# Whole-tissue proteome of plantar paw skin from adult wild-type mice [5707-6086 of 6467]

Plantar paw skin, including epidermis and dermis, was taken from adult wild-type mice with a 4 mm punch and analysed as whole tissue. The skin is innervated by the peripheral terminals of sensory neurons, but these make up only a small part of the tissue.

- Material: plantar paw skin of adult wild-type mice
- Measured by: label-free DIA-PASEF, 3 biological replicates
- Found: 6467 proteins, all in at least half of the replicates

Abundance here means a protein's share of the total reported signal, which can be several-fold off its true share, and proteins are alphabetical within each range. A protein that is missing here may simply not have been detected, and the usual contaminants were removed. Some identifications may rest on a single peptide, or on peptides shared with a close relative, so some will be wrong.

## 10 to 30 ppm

| gene | accession |
| --- | --- |
| Abca7 | Q91V24 |
| Abi2 | P62484 |
| Abl2 | Q4JIM5 |
| Adam9 | Q61072 |
| Adar | Q99MU3 |
| Adcy9 | P51830 |
| Alg8 | Q6P8H8 |
| Anapc7 | Q9WVM3 |
| Aplp2 | Q06335 |
| Apoa2 | P09813 |
| Atg13 | Q91YI1 |
| Atl1 | Q8BH66 |
| Bcat1 | P24288 |
| Bcs1l | Q9CZP5 |
| C1qa | P98086 |
| Casp2 | P29594 |
| Ccdc50 | Q810U5 |
| Ccdc91 | Q9D8L5 |
| Ceacam1 | P31809 |
| Cggbp1 | Q8BHG9 |
| Csrp2 | P97314 |
| Ctcf | Q61164 |
| Cux1 | Cux1 |
| Cyth4 | Q80YW0 |
| Ddx50 | Q99MJ9 |
| Dgkz | Q80UP3 |
| Dglucy | Q8BH86 |
| Dph1 | Q5NCQ5 |
| Dsg4 | Q7TMD7 |
| Eva1b | Q8K2Y3 |
| Fbxl8 | Q8CIG9 |
| Fv1 | P70213 |
| Gins4 | Q99LZ3 |
| Gprc5a | Q8BHL4 |
| H2-DMb1 | P35737 |
| Hdac4 | Q6NZM9 |
| Itga9 | B8JK39 |
| Kat8 | Q9D1P2 |
| Klhl22 | Q99JN2 |
| Lrrc8d | Q8BGR2 |
| Magi3 | Q9EQJ9 |
| Man1a2 | P39098 |
| Mepce | Q8K3A9 |
| Mid2 | Q9QUS6 |
| Mpg | Q04841 |
| Myo10 | F8VQB6 |
| Myoz3 | Q8R4E4 |
| Mypn | Q5DTJ9 |
| Ncoa3 | O09000 |
| Ndufb1 | P0DN34 |
| Nkap | Q9D0F4 |
| Nol8 | Q3UHX0 |
| Nrp2 | O35375 |
| Nsrp1 | Q5NCR9 |
| Nudt16 | Q6P3D0 |
| Nusap1 | Q9ERH4 |
| Pkd2 | O35245 |
| Pld1 | Q9Z280 |
| Polr1e | Q8K202 |
| Ppp1r14c | Q8R4S0 |
| Psmg4 | P0C7N9 |
| Rpusd2 | Q149F1 |
| Scamp4 | Q9JKV5 |
| Shpk | Q9D5J6 |
| Sike1 | Q9CPR7 |
| Slc52a3 | Q9D6X5 |
| Slfn9 | B1ARD6 |
| Smg7 | Q5RJH6 |
| Smg9 | Q9DB90 |
| Tarbp2 | P97473 |
| Tdrd6 | P61407 |
| Timm22 | Q9CQ85 |
| Ttc4 | Q8R3H9 |
| Uhrf1 | Q8VDF2 |
| Usp34 | Q6ZQ93 |
| Vps54 | Q5SPW0 |
| Xxylt1 | Q3U4G3 |
| Znf511 | Q6P0X2 |
| Znf750 | Q8BH05 |

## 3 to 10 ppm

| gene | protein id |
| --- | --- |
| Abca8b | Q8K440 |
| Abcd4 | O89016 |
| Acp2 | P24638 |
| Adam22 | Q9R1V6 |
| Adck5 | Q80V03 |
| Adprhl1 | Q8BGK2 |
| Agfg2 | Q80WC7 |
| Ammecr1l | Q8JZZ6 |
| Amotl1 | Q9D4H4 |
| Amy1 | P00687 |
| Anln | Q8K298 |
| Ano1 | Q8BHY3 |
| Apcs | P12246 |
| Arhgap12 | Q8C0D4 |
| Arhgap21 | Q6DFV3 |
| Arhgap23 | Q69ZH9 |
| Arhgap31 | A6X8Z5 |
| Arhgef10 | Q8C033 |
| Arhgef25 | Q9CWR0 |
| Bcar1 | Q61140 |
| Bcl6 | P41183 |
| Bnip3l | Q9Z2F7 |
| C1galt1 | Q9JJ06 |
| Ca4 | Q64444 |
| Card9 | A2AIV8 |
| Carns1 | Q6ZPS2 |
| Cars2 | Q8BYM8 |
| Ccdc51 | Q3URS9 |
| Ccnk | O88874 |
| Ccpg1 | Q640L3 |
| Cd5l | Q9QWK4 |
| Cdh11 | P55288 |
| Celsr1 | O35161 |
| Cemip2 | Q5FWI3 |
| Cenpa | O35216 |
| Cerk | Q8K4Q7 |
| Cers3 | Q1A3B0 |
| Ces2e | Q8BK48 |
| Cfp | P11680 |
| Chac2 | Q9CQG1 |
| Chd1/Chd2 | P40201 |
| Chd1l | Q9CXF7 |
| Chd2 | E9PZM4 |
| Chek2 | Q9Z265 |
| Chid1 | Q922Q9 |
| Chrac1 | Q9JKP8 |
| Cisd3 | B1AR13 |
| Clcn7 | O70496 |
| Clec16a | Q80U30 |
| Clock | O08785 |
| Cmklr1 | P97468 |
| Cnksr3 | Q8BMA3 |
| Cox7a1 | P56392 |
| Creg1 | O88668 |
| Crtc1 | Q68ED7 |
| Ctc1 | Q5SUQ9 |
| Ctif | Q6PEE2 |
| Cxxc1 | Q9CWW7 |
| Cyp2w1 | E9Q816 |
| Dennd2c | Q6P9P8 |
| Dgke | Q9R1C6 |
| Dgkq | Q6P5E8 |
| Dhrs7c | Q8CHS7 |
| Dhx33 | Q80VY9 |
| Dlg5 | E9Q9R9 |
| Dmac1 | Q9CQ00 |
| Dnmbp | Q6TXD4 |
| Dnmt3a | O88508 |
| Dock5 | B2RY04 |
| Dph6 | Q9CQ28 |
| Dpp6 | Q9Z218 |
| Drp2 | Q05AA6 |
| Dus2 | Q9D7B1 |
| Ehbp1 | Q69ZW3 |
| Eif1ad | Q3THJ3 |
| Eif4e2 | Q8BMB3 |
| Elf2 | Q9JHC9 |
| Eng | Q63961 |
| Enpp4 | Q8BTJ4 |
| Epb41l5 | Q8BGS1 |
| Ephb4 | P54761 |
| Evi2b | Q8VD58 |
| Evi5 | P97366 |
| F10 | O88947 |
| Fam120c | Q8C3F2 |
| Fam135a | Q6NS59 |
| Fam221a | Q8C790 |
| Fam3a | Q9D8T0 |
| Fbp2 | P70695 |
| Fbxo30 | Q8BJL1 |
| Fbxw11 | Q5SRY7 |
| Fcgr1 | P26151 |
| Fgf12 | P61329 |
| Fgf2 | P15655 |
| Fgfr2 | P21803 |
| Fndc3b | Q6NWW9 |
| Foxp1 | P58462 |
| Fut1 | O09160 |
| Gap43 | P06837 |
| Gatb | Q99JT1 |
| Gbp4 | A4UUI3 |
| Gca | Q8VC88 |
| Gdap2 | Q9DBL2 |
| Gdpgp1 | Q3TLS3 |
| Gon7 | P0C8B4 |
| Gpt2 | Q8BGT5 |
| Gtf2h1 | Q9DBA9 |
| Gtf2h3 | Q8VD76 |
| Gucy1a1 | Q9ERL9 |
| Hace1 | Q3U0D9 |
| Haus5 | Q9D786 |
| Heatr5a | Q5PRF0 |
| Hells | Q60848 |
| Hepacam | Q640R3 |
| Hk3 | Q3TRM8 |
| Hlcs | Q920N2 |
| Hmg20a | Q9DC33 |
| Ift122 | Q6NWV3 |
| Igf1r | Q60751 |
| Igsf6 | P0C6B7 |
| Inpp4a | Q9EPW0 |
| Inppl1 | Q6P549 |
| Ints5 | Q8CHT3 |
| Ip6k1 | Q6PD10 |
| Ireb2 | Q811J3 |
| Itpk1 | Q8BYN3 |
| Jmjd1c | Q69ZK6 |
| Jmjd6 | Q9ERI5 |
| Katnb1 | Q8BG40 |
| Kdm5b | Q80Y84 |
| Kifap3 | P70188 |
| Kirrel1 | Q80W68 |
| Lcat | P16301 |
| Lgals3bp | Q07797 |
| Lgi3 | Q8K406 |
| Lrch4 | Q921G6 |
| Lrsam1 | Q80ZI6 |
| Maco1 | Q7TQE6 |
| Map2k5 | Q9WVS7 |
| Map3k5 | O35099 |
| Map3k7 | Q62073 |
| Map4k3 | Q99JP0 |
| Mapkap1 | Q8BKH7 |
| Mcl1 | P97287 |
| Med4 | Q9CQA5 |
| Meis1 | Q60954 |
| Mettl21A | Q9CQL0 |
| Mical2 | Q8BML1 |
| Micall2 | Q3TN34 |
| Mid1 | O70583 |
| Mipep | A6H611 |
| Mlh1 | Q9JK91 |
| Mrgbp | Q9DAT2 |
| Mrpl17 | Q9D8P4 |
| Mrtfa | Q8K4J6 |
| Mtnd2 | Mtnd2 |
| Mtnd3 | Mtnd3 |
| Nagpa | Q8BJ48 |
| Ncan | P55066 |
| Ndc1 | Q8VCB1 |
| Nedd4l | Q8CFI0 |
| Nek1 | P51954 |
| Nfrkb | Q6PIJ4 |
| Nip7 | Q9CXK8 |
| Nos3 | P70313 |
| Notch3 | Q61982 |
| Nrip2 | Q9JHR9 |
| Nudt10/Nudt11 | P0C027 |
| Nup210 | Q9QY81 |
| Nxt1 | Q9QZV9 |
| Odf2 | A3KGV1 |
| Ogfod3 | Q9D136 |
| Padi4 | Q9Z183 |
| Palm2 | Palm2 |
| Parp10 | Q8CIE4 |
| Paxx | Q8K0Y7 |
| Pcbd2 | Q9CZL5 |
| Pck1 | Q9Z2V4 |
| Pcnt | P48725 |
| Pdcd2l | Q8C5N5 |
| Pdxp | P60487 |
| Pfdn1 | Q9CWM4 |
| Phka2 | Q8BWJ3 |
| Pias3 | O54714 |
| Pid1 | Q3UBG2 |
| Pigo | Q9JJI6 |
| Pik3ca | P42337 |
| Pinx1 | Q9CZX5 |
| Pitpnm2 | Q6ZPQ6 |
| Plcxd1 | Q8CHS4 |
| Plekha6 | Q7TQG1 |
| Plekhh3 | Q8VCE9 |
| Plxdc1 | Q91ZV7 |
| Pm20d2 | A3KG59 |
| Pogz | Q8BZH4 |
| Polr1a | O35134 |
| Polr2l | P62876 |
| Pou2f1 | P25425 |
| Ppp1r3a | Q99MR9 |
| Prdm1 | Q60636 |
| Prepl | Q8C167 |
| Prkag2 | Q91WG5 |
| Pros1 | Q08761 |
| Proser2 | Q8C5R2 |
| Rab2b | P59279 |
| Rab7b | Q8VEA8 |
| Rac3 | P60764 |
| Ralgps2 | Q9ERD6 |
| Rassf7 | Q9DD19 |
| Rbks | Q8R1Q9 |
| Rbl2 | Q64700 |
| Rbm12b1/Rbm12b2 | Q80YR9 |
| Rce1 | P57791 |
| Renbp | P82343 |
| Retnla | Q9EP95 |
| Ric1 | Q69ZJ7 |
| Rin1 | Q921Q7 |
| Rin2 | Q9D684 |
| Ring1 | O35730 |
| Rmnd1 | Q8CI78 |
| Rnd3 | P61588 |
| Rnf10 | Q3UIW5 |
| Rnf126 | Q91YL2 |
| Rnf214 | Q8BFU3 |
| Rprd1a | Q8VDS4 |
| Rsbn1 | Q80T69 |
| Samd4b | Q80XS6 |
| Saraf | Q8R3Q0 |
| Sbf2 | E9PXF8 |
| Sdf2 | Q9DCT5 |
| Sdhc | Q9CZB0 |
| Sec14l1 | A8Y5H7 |
| Sestd1 | Q80UK0 |
| Setd1a | E9PYH6 |
| Sh3bp2 | Q06649 |
| Sil1 | Q9EPK6 |
| Slc22a18 | Slc22a18 |
| Slc25a15 | Q9WVD5 |
| Slc25a30 | Q9CR58 |
| Slc29a3 | Q99P65 |
| Slc38a7 | Q8BWH0 |
| Slc43a1 | Q8BSM7 |
| Smarcal1 | Q8BJL0 |
| Smtnl1 | Q99LM3 |
| Sp6 | Q9ESX2 |
| Spg11 | Q3UHA3 |
| Spint2 | Q9WU03 |
| Spns1 | Q8R0G7 |
| Srp19 | Q9D7A6 |
| Stac3 | Q8BZ71 |
| Stat2 | Q9WVL2 |
| Steep1 | Q8VDP2 |
| Stk10 | O55098 |
| Ston2 | Q8BZ60 |
| Suds3 | Q8BR65 |
| Tab3 | Q571K4 |
| Taf6 | Q62311 |
| Tap2 | P36371 |
| Tbc1d13 | Q8R3D1 |
| Tfe3 | Q64092 |
| Them6 | Q80ZW2 |
| Themis2 | Q91YX0 |
| Tmem143 | Q8VD26 |
| Tmem154 | Q8C4Q9 |
| Tmem192 | Q9CXT7 |
| Tmem201 | A2A8U2 |
| Tmem209 | Q8BRG8 |
| Tmem50b | Q9D1X9 |
| Tmem59 | Q9QY73 |
| Tmprss13 | Q5U405 |
| Tp53bp2 | Q8CG79 |
| Traf2 | P39429 |
| Trim21 | Q62191 |
| Trim32 | Q8CH72 |
| Trmt1l | A2RSY6 |
| Trmt2a | Q8BNV1 |
| Tsen2 | Q6P7W5 |
| Twsg1 | Q9EP52 |
| Tysnd1 | Q9DBA6 |
| Ube3b | Q9ES34 |
| Ubqln2 | Q9QZM0 |
| Ubqln4 | Q99NB8 |
| Unc13d | B2RUP2 |
| Unc45b | Q8CGY6 |
| Usp2 | O88623 |
| Usp6nl | Q80XC3 |
| Vasn | Q9CZT5 |
| Vsig8 | Q6P3A4 |
| Vwa2 | Q70UZ7 |
| Wdr55 | Q9CX97 |
| Xiap | Q60989 |
| Xpc | P51612 |
| Xpo6 | Q924Z6 |
| Xrcc4 | Q924T3 |
| Zeb2 | Q9R0G7 |
| Zmat3 | O54836 |
| Zmym2 | Q9CU65 |
| Znf346 | Q9R0B7 |
| Znf592 | Q8BHZ4 |
| Znf800 | Q0VEE6 |
| Znhit6 | Q3UFB2 |